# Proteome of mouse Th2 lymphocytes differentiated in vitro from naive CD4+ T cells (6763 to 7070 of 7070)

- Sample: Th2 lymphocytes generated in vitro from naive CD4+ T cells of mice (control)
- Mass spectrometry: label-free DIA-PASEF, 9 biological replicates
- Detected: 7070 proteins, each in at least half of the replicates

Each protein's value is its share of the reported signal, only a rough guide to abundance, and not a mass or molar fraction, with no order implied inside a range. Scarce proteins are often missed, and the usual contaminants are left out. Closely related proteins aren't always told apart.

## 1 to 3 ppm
- 2010315B03Rik
- 2310061I04Rik
- 4921504E06Rik
- Abcb9
- Abcd4
- Ak6
- Alg14
- Ammecr1l
- Anxa3
- Arel1
- Arhgap19
- Armcx3
- Armcx5
- Atg12
- Atp13a2
- Bdp1
- Bora
- Borcs7
- Cacna1h
- Cacnb3
- Camsap1
- Camsap2
- Capn15
- Card6
- Cbx2
- Cbx7
- Ccdc102a
- Ccdc14
- Ccdc7b
- Ccnc
- Ccnt2
- Ccr1
- Cd244
- Cd69
- Cd8b
- Cdc7
- Cdkl5
- Cdkn2a
- Cdkn2b
- Chdh
- Chfr
- Cish
- Clcn7
- Clec16a
- Cnot8
- Cpeb4
- Cramp1
- Csrnp1
- Cttn
- Cutc
- Dag1
- Def8
- Dnah7c
- Dnmt3b
- Dusp11
- Dusp5
- Dxo
- Emilin2
- Enkd1
- Fam120c
- Fam169b
- Fam193b
- Fas
- Fat3
- Fbxl19
- Fhit
- Fkbpl
- Fmc1
- Fv1
- Gap43
- Gdpd1
- Ggnbp2
- Gipc2
- Gm9008
- Golm2
- Gpn3
- Gstm5
- Havcr2
- Hlcs
- Hvcn1
- Hypk
- Ifrd1
- Ikbip
- Il13
- Il27ra
- Inpp5a
- Iqcb1
- Irf8
- Irgq
- Jup
- Kcnq5
- Kctd18
- Klhl26
- Kmt5b
- Krtcap2
- L1cam
- L3mbtl2
- Lat2
- Lats1
- Lfng
- Lin9
- Lins1
- Lnx2
- Lrp12
- Lrrc7
- Maoa
- Med11
- Med29
- Mettl7a1
- Mfap3
- Mid1ip1
- Midn
- Mnt
- Msl2
- Myo15b
- Ncoa4
- Ncoa7
- Ndufb11
- Nek3
- Nhsl2
- Nudt7
- Pak6
- Pde4b
- Pdlim4
- Pgap1
- Phkg2
- Phldb1
- Phldb3
- Pigg
- Pim2
- Pip4p1
- Pip5k1c
- Plcb2
- Plek
- Plekhm1
- Polr3k
- Ppp1r14b
- Ppp1r16b
- Prodh
- Prr14l
- Prxl2c
- Psenen
- Ptcd1
- Ptms
- Q91WE4, UPF0729 protein C18orf32 homolog
- Rab31
- Rapgef5
- Rbm43
- Rest
- Retreg2
- Rgs12
- Rnf11
- RO60
- S100a1
- Samd4b
- Scaper
- Sclt1
- Sdcbp2
- Serf2
- Sergef
- Shq1
- Sipa1l3
- Slc16a6
- Slc25a42
- Slc2a6
- Slc7a6
- Smc1b
- Snrnp48
- Specc1l
- Sprtn
- Srd5a3
- Srxn1
- Ssh1
- Stard5
- Stfa2
- Stx2
- Sufu
- Tasor2
- Tatdn3
- Tbx21
- Tent2
- Tent4a
- Thumpd2
- Timm22
- Tmem222
- Tnfaip8l1
- Tnfrsf10b
- Tnfrsf26
- Tnks2
- Tor3a
- Tox2
- Tpst1
- Traip
- Trdc
- Trim34b
- Trpc4ap
- Trpm4
- Ttc7b
- Txn2
- Txndc17
- Ubash3b
- Uchl1
- Urm1
- Usb1
- Usp33
- Uvssa
- Vps54
- Wdr53
- Wfs1
- Xpr1
- Zc3h12a
- Zfp141
- Zfp275
- Zfp385a
- Zfp748
- Zfp763
- Zgrf1
- Znf445
- Znf639
- Znrf1
- Zranb3
- Zscan22

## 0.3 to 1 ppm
- Adam19
- Adcy3
- Aff1
- Akap12
- Alg12
- Atp8b2
- Bloc1s1
- C2cd3
- Ccdc91
- Chil3
- Cmpk2
- Cog8
- Crtc1
- Csf1
- Ddah1
- Desi1
- Dipk1a
- Ece1
- Edem2
- Edil3
- Endov
- Esrrb
- Fbxl17
- Firrm
- Fmo5
- Frmd4a
- Galnt4
- Gm49601
- Gm5861
- Gpatch11
- Gpc1
- Grm1
- Hbp1
- Hint3
- Ier5
- Ifng
- Ift20
- Ino80b
- Itga2
- Itgae
- Klk8
- Lmbrd2
- Lmtk3
- Ly6c1
- Mctp2
- Mdm2
- Mettl9
- Mgat5
- Mvb12a
- Nr1h2
- Nrros
- Nts
- P2ry14
- Parp12
- Pde4c
- Pex7
- Pibf1
- Pilrb1
- Plxdc2
- Polr2d
- Prss34
- Rab29
- Rbbp9
- Renbp
- Rnf149
- Rsrc1
- Rubcn
- Rufy2
- S100a5
- Sdhaf2
- Sema7a
- Siva1
- Spp1
- Sult2b1
- Syn1
- Sytl3
- Tepsin
- Tjp1
- Tmem40
- Ulk3
- Zbtb33
- Zfp397
- Zfp691
- Zfp729a

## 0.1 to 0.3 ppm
- Ermn
- Itgb1bp1